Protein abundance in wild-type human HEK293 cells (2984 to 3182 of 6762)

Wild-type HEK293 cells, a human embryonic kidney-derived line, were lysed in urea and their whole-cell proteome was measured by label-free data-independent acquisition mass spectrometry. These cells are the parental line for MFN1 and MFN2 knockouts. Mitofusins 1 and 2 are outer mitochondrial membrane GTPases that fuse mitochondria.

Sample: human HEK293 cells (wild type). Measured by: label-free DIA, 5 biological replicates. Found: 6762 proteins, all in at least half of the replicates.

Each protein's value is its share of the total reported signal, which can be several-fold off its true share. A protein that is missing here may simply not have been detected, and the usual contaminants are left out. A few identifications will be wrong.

| Rank | Symbol | Accession | Name | Abundance (ppm) | Detected in |
| --- | --- | --- | --- | --- | --- |
| 2984 | AP3M1 | Q9Y2T2 | AP-3 complex subunit mu-1 | 47 | 5/5 |
| 2985 | CTCF | P49711 | Transcriptional repressor CTCF | 47 | 5/5 |
| 2986 | TMUB1 | Q9BVT8 | Transmembrane and ubiquitin-like domain-containing protein 1 | 47 | 5/5 |
| 2987 | POGLUT3 | Q7Z4H8 | Protein O-glucosyltransferase 3 | 47 | 5/5 |
| 2988 | GNAI1 | P63096 | Guanine nucleotide-binding protein G(i) subunit alpha-1 | 47 | 5/5 |
| 2989 | ROMO1 | P60602 | Reactive oxygen species modulator 1 | 47 | 5/5 |
| 2990 | MRPS15 | P82914 | Small ribosomal subunit protein uS15m | 47 | 5/5 |
| 2991 | IKBKG | Q9Y6K9 | NF-kappa-B essential modulator | 47 | 5/5 |
| 2992 | KIF23 | Q02241 | Kinesin-like protein KIF23 | 47 | 5/5 |
| 2993 | PTGES2 | Q9H7Z7 | Prostaglandin E synthase 2 | 47 | 5/5 |
| 2994 | DOCK1 | Q14185 | Dedicator of cytokinesis protein 1 | 47 | 5/5 |
| 2995 | ADAM9 | Q13443 | Disintegrin and metalloproteinase domain-containing protein 9 | 47 | 5/5 |
| 2996 | SUZ12 | Q15022 | Polycomb protein SUZ12 | 47 | 5/5 |
| 2997 | ZNF346 | Q9UL40 | Zinc finger protein 346 | 47 | 5/5 |
| 2998 | COX20 | Q5RI15 | Cytochrome c oxidase assembly protein COX20, mitochondrial | 47 | 5/5 |
| 2999 | ETHE1 | O95571 | Persulfide dioxygenase ETHE1, mitochondrial | 46 | 5/5 |
| 3000 | PMM2 | O15305 | Phosphomannomutase 2 | 46 | 5/5 |
| 3001 | MAP7 | Q14244 | Ensconsin | 46 | 5/5 |
| 3002 | TCAF1 | Q9Y4C2 | TRPM8 channel-associated factor 1 | 46 | 5/5 |
| 3003 | NOM1 | Q5C9Z4 | Nucleolar MIF4G domain-containing protein 1 | 46 | 5/5 |
| 3004 | BAZ2A | Q9UIF9 | Bromodomain adjacent to zinc finger domain protein 2A | 46 | 5/5 |
| 3005 | PI4K2A | Q9BTU6 | Phosphatidylinositol 4-kinase type 2-alpha | 46 | 5/5 |
| 3006 | PARN | O95453 | Poly(A)-specific ribonuclease PARN | 46 | 5/5 |
| 3007 | BPNT2 | Q9NX62 | Golgi-resident adenosine 3',5'-bisphosphate 3'-phosphatase | 46 | 5/5 |
| 3008 | CDKN2AIPNL | Q96HQ2 | CDKN2AIP N-terminal-like protein | 46 | 5/5 |
| 3009 | WDR70 | Q9NW82 | WD repeat-containing protein 70 | 46 | 5/5 |
| 3010 | GPT2 | Q8TD30 | Alanine aminotransferase 2 | 46 | 5/5 |
| 3011 | ANKHD1 | Q8IWZ3 | Ankyrin repeat and KH domain-containing protein 1 | 46 | 5/5 |
| 3012 | CSTB | P04080 | Cystatin-B | 46 | 5/5 |
| 3013 | CGGBP1 | Q9UFW8 | CGG triplet repeat-binding protein 1 | 46 | 5/5 |
| 3014 | AATF | Q9NY61 | Protein AATF | 46 | 5/5 |
| 3015 | ARID2 | Q68CP9 | AT-rich interactive domain-containing protein 2 | 46 | 5/5 |
| 3016 | FAM169A | Q9Y6X4 | Soluble lamin-associated protein of 75 kDa | 46 | 5/5 |
| 3017 | POLR3F | Q9H1D9 | DNA-directed RNA polymerase III subunit RPC6 | 46 | 5/5 |
| 3018 | COX15 | Q7KZN9 | Heme A synthase COX15 | 46 | 5/5 |
| 3019 | TOR1A | O14656 | Torsin-1A | 46 | 5/5 |
| 3020 | UBE3C | Q15386 | Ubiquitin-protein ligase E3C | 46 | 5/5 |
| 3021 | RNF5 | Q99942 | E3 ubiquitin-protein ligase RNF5 | 46 | 5/5 |
| 3022 | C1D | Q13901 | Nuclear nucleic acid-binding protein C1D | 46 | 5/5 |
| 3023 | PMF1 | Q6P1K2 | Polyamine-modulated factor 1 | 46 | 5/5 |
| 3024 | STAMBP | O95630 | STAM-binding protein | 46 | 5/5 |
| 3025 | DHTKD1 | Q96HY7 | 2-oxoadipate dehydrogenase complex component E1 | 46 | 5/5 |
| 3026 | KIF4A | O95239 | Chromosome-associated kinesin KIF4A | 46 | 5/5 |
| 3027 | TIMM9 | Q9Y5J7 | Mitochondrial import inner membrane translocase subunit Tim9 | 46 | 5/5 |
| 3028 | ARID3B | Q8IVW6 | AT-rich interactive domain-containing protein 3B | 46 | 5/5 |
| 3029 | KNSTRN | Q9Y448 | Small kinetochore-associated protein | 46 | 5/5 |
| 3030 | POLD3 | Q15054 | DNA polymerase delta subunit 3 | 46 | 5/5 |
| 3031 | PPM1B | O75688 | Protein phosphatase 1B | 46 | 5/5 |
| 3032 | WDHD1 | O75717 | WD repeat and HMG-box DNA-binding protein 1 | 46 | 5/5 |
| 3033 | TIMM22 | Q9Y584 | Mitochondrial import inner membrane translocase subunit Tim22 | 46 | 5/5 |
| 3034 | ZNF598 | Q86UK7 | E3 ubiquitin-protein ligase ZNF598 | 46 | 5/5 |
| 3035 | MSI2 | Q96DH6 | RNA-binding protein Musashi homolog 2 | 46 | 5/5 |
| 3036 | LIPA | P38571 | Lysosomal acid lipase/cholesteryl ester hydrolase | 46 | 5/5 |
| 3037 | NXN | Q6DKJ4 | Nucleoredoxin | 46 | 5/5 |
| 3038 | GMNN | O75496 | Geminin | 46 | 5/5 |
| 3039 | POLR1B | Q9H9Y6 | DNA-directed RNA polymerase I subunit RPA2 | 46 | 5/5 |
| 3040 | ENOPH1 | Q9UHY7 | Enolase-phosphatase E1 | 45 | 5/5 |
| 3041 | ASPH | Q12797 | Aspartyl/asparaginyl beta-hydroxylase | 45 | 5/5 |
| 3042 | LMF2 | Q9BU23 | Lipase maturation factor 2 | 45 | 5/5 |
| 3043 | ASAH1 | Q13510 | Acid ceramidase | 45 | 5/5 |
| 3044 | SMARCA1 | P28370 | SWI/SNF-related matrix-associated actin-dependent regulator of chromatin subfamily A member 1 | 45 | 5/5 |
| 3045 | HOMER1 | Q86YM7 | Homer protein homolog 1 | 45 | 5/5 |
| 3046 | DCUN1D1 | Q96GG9 | DCN1-like protein 1 | 45 | 5/5 |
| 3047 | LCMT1 | Q9UIC8 | Leucine carboxyl methyltransferase 1 | 45 | 5/5 |
| 3048 | RUFY1 | Q96T51 | RUN and FYVE domain-containing protein 1 | 45 | 5/5 |
| 3049 | GOLGB1 | Q14789 | Golgin subfamily B member 1 | 45 | 5/5 |
| 3050 | RRP7A | Q9Y3A4 | Ribosomal RNA-processing protein 7 homolog A | 45 | 5/5 |
| 3051 | RPP30 | P78346 | Ribonuclease P protein subunit p30 | 45 | 5/5 |
| 3052 | LNPK | Q9C0E8 | Endoplasmic reticulum junction formation protein lunapark | 45 | 5/5 |
| 3053 | FASTKD5 | Q7L8L6 | FAST kinase domain-containing protein 5, mitochondrial | 45 | 5/5 |
| 3054 | GPAA1 | O43292 | GPI-anchor transamidase component GPAA1 | 45 | 5/5 |
| 3055 | PNKP | Q96T60 | Bifunctional polynucleotide phosphatase/kinase | 45 | 5/5 |
| 3056 | KLHL15 | Q96M94 | Kelch-like protein 15 | 45 | 5/5 |
| 3057 | BABAM2 | Q9NXR7 | BRISC and BRCA1-A complex member 2 | 45 | 5/5 |
| 3058 | PTBP3 | O95758 | Polypyrimidine tract-binding protein 3 | 45 | 5/5 |
| 3059 | TAF7 | Q15545 | Transcription initiation factor TFIID subunit 7 | 45 | 5/5 |
| 3060 | CREB1 | P16220 | Cyclic AMP-responsive element-binding protein 1 | 45 | 5/5 |
| 3061 | NKIRAS2 | Q9NYR9 | NF-kappa-B inhibitor-interacting Ras-like protein 2 | 45 | 5/5 |
| 3062 | PYCR3 | Q53H96 | Pyrroline-5-carboxylate reductase 3 | 45 | 5/5 |
| 3063 | ITGA1 | P56199 | Integrin alpha-1 | 45 | 5/5 |
| 3064 | FLII | Q13045 | Protein flightless-1 homolog | 45 | 5/5 |
| 3065 | KAT7 | O95251 | Histone acetyltransferase KAT7 | 45 | 5/5 |
| 3066 | GEMIN8 | Q9NWZ8 | Gem-associated protein 8 | 45 | 5/5 |
| 3067 | C15orf40 | Q8WUR7 | UPF0235 protein C15orf40 | 45 | 5/5 |
| 3068 | SLC27A2 | O14975 | Long-chain fatty acid transport protein 2 | 45 | 5/5 |
| 3069 | MTMR14 | Q8NCE2 | Phosphatidylinositol-3,5-bisphosphate 3-phosphatase MTMR14 | 45 | 5/5 |
| 3070 | CD55 | P08174 | Complement decay-accelerating factor | 45 | 5/5 |
| 3071 | SPTLC1 | O15269 | Serine palmitoyltransferase 1 | 45 | 5/5 |
| 3072 | ANKRD27 | Q96NW4 | Ankyrin repeat domain-containing protein 27 | 45 | 5/5 |
| 3073 | QNG1 | Q5T6V5 | Queuosine 5'-phosphate N-glycosylase/hydrolase | 45 | 5/5 |
| 3074 | USP36 | Q9P275 | Ubiquitin carboxyl-terminal hydrolase 36 | 45 | 5/5 |
| 3075 | ZMYM3 | Q14202 | Zinc finger MYM-type protein 3 | 45 | 5/5 |
| 3076 | WIPI2 | Q9Y4P8 | WD repeat domain phosphoinositide-interacting protein 2 | 45 | 5/5 |
| 3077 | MAX | P61244 | Protein max | 45 | 5/5 |
| 3078 | PI4KA | P42356 | Phosphatidylinositol 4-kinase alpha | 45 | 5/5 |
| 3079 | PTTG1IP | P53801 | Pituitary tumor-transforming gene 1 protein-interacting protein | 45 | 5/5 |
| 3080 | SMAP | O00193 | Small acidic protein | 45 | 5/5 |
| 3081 | GINS3 | Q9BRX5 | DNA replication complex GINS protein PSF3 | 45 | 5/5 |
| 3082 | AHCTF1 | Q8WYP5 | Protein ELYS | 45 | 5/5 |
| 3083 | TDP1 | Q9NUW8 | Tyrosyl-DNA phosphodiesterase 1 | 45 | 5/5 |
| 3084 | CDC27 | P30260 | Cell division cycle protein 27 homolog | 45 | 5/5 |
| 3085 | SGPL1 | O95470 | Sphingosine-1-phosphate lyase 1 | 45 | 5/5 |
| 3086 | RTCA | O00442 | RNA 3'-terminal phosphate cyclase | 44 | 5/5 |
| 3087 | SDF2L1 | Q9HCN8 | Stromal cell-derived factor 2-like protein 1 | 44 | 5/5 |
| 3088 | DBR1 | Q9UK59 | Lariat debranching enzyme | 44 | 5/5 |
| 3089 | SPC25 | Q9HBM1 | Kinetochore protein Spc25 | 44 | 5/5 |
| 3090 | TMX2 | Q9Y320 | Thioredoxin-related transmembrane protein 2 | 44 | 5/5 |
| 3091 | FKBP9 | O95302 | Peptidyl-prolyl cis-trans isomerase FKBP9 | 44 | 5/5 |
| 3092 | C12orf57 | Q99622 | Protein C10 | 44 | 5/5 |
| 3093 | OSGEP | Q9NPF4 | tRNA N6-adenosine threonylcarbamoyltransferase | 44 | 5/5 |
| 3094 | ZMYM4 | Q5VZL5 | Zinc finger MYM-type protein 4 | 44 | 5/5 |
| 3095 | BRD3 | Q15059 | Bromodomain-containing protein 3 | 44 | 5/5 |
| 3096 | CRK | P46108 | Adapter molecule crk | 44 | 5/5 |
| 3097 | LSG1 | Q9H089 | Large subunit GTPase 1 homolog | 44 | 5/5 |
| 3098 | ELP2 | Q6IA86 | Elongator complex protein 2 | 44 | 5/5 |
| 3099 | CSRP2 | Q16527 | Cysteine and glycine-rich protein 2 | 44 | 5/5 |
| 3100 | UBXN4 | Q92575 | UBX domain-containing protein 4 | 44 | 5/5 |
| 3101 | EGLN1 | Q9GZT9 | Egl nine homolog 1 | 44 | 5/5 |
| 3102 | COG5 | Q9UP83 | Conserved oligomeric Golgi complex subunit 5 | 44 | 5/5 |
| 3103 | ADAM10 | O14672 | Disintegrin and metalloproteinase domain-containing protein 10 | 44 | 5/5 |
| 3104 | ACYP1 | P07311 | Acylphosphatase-1 | 44 | 5/5 |
| 3105 | PPOX | P50336 | Protoporphyrinogen oxidase | 44 | 5/5 |
| 3106 | GPD1L | Q8N335 | Glycerol-3-phosphate dehydrogenase 1-like protein | 44 | 5/5 |
| 3107 | STX17 | P56962 | Syntaxin-17 | 44 | 5/5 |
| 3108 | SEC62 | Q99442 | Translocation protein SEC62 | 44 | 5/5 |
| 3109 | PACSIN3 | Q9UKS6 | Protein kinase C and casein kinase substrate in neurons protein 3 | 44 | 5/5 |
| 3110 | CKAP2 | Q8WWK9 | Cytoskeleton-associated protein 2 | 44 | 5/5 |
| 3111 | CAB39 | Q9Y376 | Calcium-binding protein 39 | 44 | 5/5 |
| 3112 | TLK2 | Q86UE8 | Serine/threonine-protein kinase tousled-like 2 | 44 | 5/5 |
| 3113 | CEP131 | Q9UPN4 | Centrosomal protein of 131 kDa | 44 | 5/5 |
| 3114 | EMC10 | Q5UCC4 | ER membrane protein complex subunit 10 | 44 | 5/5 |
| 3115 | NDUFS4 | O43181 | NADH dehydrogenase [ubiquinone] iron-sulfur protein 4, mitochondrial | 44 | 5/5 |
| 3116 | GATB | O75879 | Glutamyl-tRNA(Gln) amidotransferase subunit B, mitochondrial | 44 | 5/5 |
| 3117 | OVCA2 | Q8WZ82 | Esterase OVCA2 | 44 | 5/5 |
| 3118 | UBAP1 | Q9NZ09 | Ubiquitin-associated protein 1 | 44 | 4/5 |
| 3119 | POGLUT2 | Q6UW63 | Protein O-glucosyltransferase 2 | 44 | 5/5 |
| 3120 | NUCB1 | Q02818 | Nucleobindin-1 | 44 | 5/5 |
| 3121 | LACTB2 | Q53H82 | Endoribonuclease LACTB2 | 44 | 5/5 |
| 3122 | CAMKK1 | Q8N5S9 | Calcium/calmodulin-dependent protein kinase kinase 1 | 44 | 5/5 |
| 3123 | SCD | O00767 | Stearoyl-CoA desaturase | 44 | 5/5 |
| 3124 | ATF7IP | Q6VMQ6 | Activating transcription factor 7-interacting protein 1 | 44 | 5/5 |
| 3125 | TBL2 | Q9Y4P3 | Transducin beta-like protein 2 | 44 | 5/5 |
| 3126 | SMARCD1 | Q96GM5 | SWI/SNF-related matrix-associated actin-dependent regulator of chromatin subfamily D member 1 | 44 | 5/5 |
| 3127 | NDUFA7 | O95182 | NADH dehydrogenase [ubiquinone] 1 alpha subcomplex subunit 7 | 44 | 5/5 |
| 3128 | LIMD1 | Q9UGP4 | LIM domain-containing protein 1 | 44 | 5/5 |
| 3129 | MT-ND4 | P03905 | NADH-ubiquinone oxidoreductase chain 4 | 44 | 5/5 |
| 3130 | NELFE | P18615 | Negative elongation factor E | 44 | 5/5 |
| 3131 | CIZ1 | Q9ULV3 | Cip1-interacting zinc finger protein | 44 | 5/5 |
| 3132 | IFT81 | Q8WYA0 | Intraflagellar transport protein 81 homolog | 44 | 5/5 |
| 3133 | CCDC6 | Q16204 | Coiled-coil domain-containing protein 6 | 43 | 5/5 |
| 3134 | PPP6R1 | Q9UPN7 | Serine/threonine-protein phosphatase 6 regulatory subunit 1 | 43 | 5/5 |
| 3135 | THUMPD3 | Q9BV44 | tRNA (guanine(6)-N(2))-methyltransferase THUMP3 | 43 | 5/5 |
| 3136 | C1orf52 | Q8N6N3 | UPF0690 protein C1orf52 | 43 | 5/5 |
| 3137 | PYCR1 | P32322 | Pyrroline-5-carboxylate reductase 1, mitochondrial | 43 | 5/5 |
| 3138 | ERGIC1 | Q969X5 | Endoplasmic reticulum-Golgi intermediate compartment protein 1 | 43 | 5/5 |
| 3139 | DPP9 | Q86TI2 | Dipeptidyl peptidase 9 | 43 | 5/5 |
| 3140 | DHX29 | Q7Z478 | ATP-dependent RNA helicase DHX29 | 43 | 5/5 |
| 3141 | SMAD4 | Q13485 | Mothers against decapentaplegic homolog 4 | 43 | 5/5 |
| 3142 | TAMM41 | Q96BW9 | Phosphatidate cytidylyltransferase, mitochondrial | 43 | 5/5 |
| 3143 | CCNA2 | P20248 | Cyclin-A2 | 43 | 5/5 |
| 3144 | TLE5 | Q08117 | TLE family member 5 | 43 | 5/5 |
| 3145 | KCTD15 | Q96SI1 | BTB/POZ domain-containing protein KCTD15 | 43 | 5/5 |
| 3146 | PEX14 | O75381 | Peroxisomal membrane protein PEX14 | 43 | 5/5 |
| 3147 | FERMT2 | Q96AC1 | Fermitin family homolog 2 | 43 | 5/5 |
| 3148 | NSMCE4A | Q9NXX6 | Non-structural maintenance of chromosomes element 4 homolog A | 43 | 5/5 |
| 3149 | RAB39A | Q14964 | Ras-related protein Rab-39A | 43 | 5/5 |
| 3150 | TRMT1L | Q7Z2T5 | tRNA (guanine(27)-N(2))-dimethyltransferase | 43 | 5/5 |
| 3151 | CTPS2 | Q9NRF8 | CTP synthase 2 | 43 | 5/5 |
| 3152 | SETD1A | O15047 | Histone-lysine N-methyltransferase SETD1A | 43 | 5/5 |
| 3153 | PIP4K2C | Q8TBX8 | Phosphatidylinositol 5-phosphate 4-kinase type-2 gamma | 43 | 5/5 |
| 3154 | MFN2 | O95140 | Mitofusin-2 | 43 | 5/5 |
| 3155 | RHOB | P62745 | Rho-related GTP-binding protein RhoB | 43 | 5/5 |
| 3156 | LARP4 | Q71RC2 | La-related protein 4 | 43 | 5/5 |
| 3157 | MAP7D3 | Q8IWC1 | MAP7 domain-containing protein 3 | 43 | 5/5 |
| 3158 | UNG | P13051 | Uracil-DNA glycosylase | 43 | 5/5 |
| 3159 | ORC3 | Q9UBD5 | Origin recognition complex subunit 3 | 43 | 5/5 |
| 3160 | TRIR | Q9BQ61 | Telomerase RNA component interacting RNase | 43 | 5/5 |
| 3161 | MDP1 | Q86V88 | Magnesium-dependent phosphatase 1 | 43 | 5/5 |
| 3162 | PRCP | P42785 | Lysosomal Pro-X carboxypeptidase | 43 | 5/5 |
| 3163 | ZMAT2 | Q96NC0 | Zinc finger matrin-type protein 2 | 43 | 5/5 |
| 3164 | P4HA2 | O15460 | Prolyl 4-hydroxylase subunit alpha-2 | 43 | 5/5 |
| 3165 | NSUN5 | Q96P11 | 28S rRNA (cytosine-C(5))-methyltransferase | 43 | 5/5 |
| 3166 | ZFHX4 | Q86UP3 | Zinc finger homeobox protein 4 | 43 | 5/5 |
| 3167 | ARL6IP6 | Q8N6S5 | ADP-ribosylation factor-like protein 6-interacting protein 6 | 43 | 5/5 |
| 3168 | PDE6D | O43924 | Retinal rod rhodopsin-sensitive cGMP 3',5'-cyclic phosphodiesterase subunit delta | 43 | 5/5 |
| 3169 | TNPO2 | O14787 | Transportin-2 | 43 | 5/5 |
| 3170 | PYM1 | Q9BRP8 | Partner of Y14 and mago | 43 | 5/5 |
| 3171 | NECAP1 | Q8NC96 | Adaptin ear-binding coat-associated protein 1 | 43 | 5/5 |
| 3172 | MAPRE2 | Q15555 | Microtubule-associated protein RP/EB family member 2 | 43 | 5/5 |
| 3173 | CTH | P32929 | Cystathionine gamma-lyase | 43 | 5/5 |
| 3174 | SLC29A1 | Q99808 | Equilibrative nucleoside transporter 1 | 43 | 5/5 |
| 3175 | MZT1 | Q08AG7 | Mitotic-spindle organizing protein 1 | 43 | 5/5 |
| 3176 | ARMC6 | Q6NXE6 | Armadillo repeat-containing protein 6 | 43 | 5/5 |
| 3177 | DST | Q03001 | Dystonin | 43 | 5/5 |
| 3178 | NAA20 | P61599 | N-alpha-acetyltransferase 20 | 43 | 5/5 |
| 3179 | MTOR | P42345 | Serine/threonine-protein kinase mTOR | 43 | 5/5 |
| 3180 | NDUFC2 | O95298 | NADH dehydrogenase [ubiquinone] 1 subunit C2 | 43 | 5/5 |
| 3181 | STXBP3 | O00186 | Syntaxin-binding protein 3 | 43 | 5/5 |
| 3182 | DVL2 | O14641 | Segment polarity protein dishevelled homolog DVL-2 | 42 | 5/5 |